**ADP1 (ATP-dependent permease) in Candida albicans**

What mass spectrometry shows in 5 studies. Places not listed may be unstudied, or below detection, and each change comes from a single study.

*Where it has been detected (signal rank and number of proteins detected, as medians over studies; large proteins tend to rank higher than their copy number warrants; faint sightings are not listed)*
• cultured cells; rank 2600 of 3900 (2 studies, 2400 to 2700)
• bone marrow-derived macrophages (Mus musculus with Candida albicans); rank 6100 of 9300 (1 study)

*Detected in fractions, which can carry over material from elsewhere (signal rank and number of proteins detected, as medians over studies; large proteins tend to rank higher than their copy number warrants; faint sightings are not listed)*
• cultured cells, mitochondria; rank 270 of 2000 (1 study)

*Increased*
• Lee medium vs YNB minimal medium [Candida albicans SC5314 cells]: 2.3-fold (n=4)